Title: ATP synthase subunit alpha, mitochondrial (atp1) in Schizosaccharomyces pombe

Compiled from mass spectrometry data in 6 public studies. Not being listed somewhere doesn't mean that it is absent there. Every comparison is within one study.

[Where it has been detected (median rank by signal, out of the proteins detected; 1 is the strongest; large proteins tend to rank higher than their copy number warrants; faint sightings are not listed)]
• cultured cells  rank 120 of 1800 (4 studies, 100 to 150)

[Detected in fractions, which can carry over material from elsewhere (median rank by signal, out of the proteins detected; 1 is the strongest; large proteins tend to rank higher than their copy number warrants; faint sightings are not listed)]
• cultured cells, culture medium  rank 390 of 2800 (1 study)

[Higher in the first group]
• Schizosaccharomyces pombe whole-cell lysates; phosphate-free medium for 4 h vs before starvation: 1.4-fold
• Schizosaccharomyces pombe whole-cell lysates; phosphate-free medium for 8 h vs before starvation: 1.7-fold
• Schizosaccharomyces pombe whole-cell lysates; phosphate-free medium for 12 h vs before starvation: 2-fold
• Schizosaccharomyces pombe whole-cell lysates; phosphate-free medium for 24 h vs before starvation: 2.4-fold
• culture medium of Schizosaccharomyces pombe cells grown in defined synthetic medium for 12 h; phosphate starvation for 12 h vs phosphate-replete medium: 2.2-fold (n=3)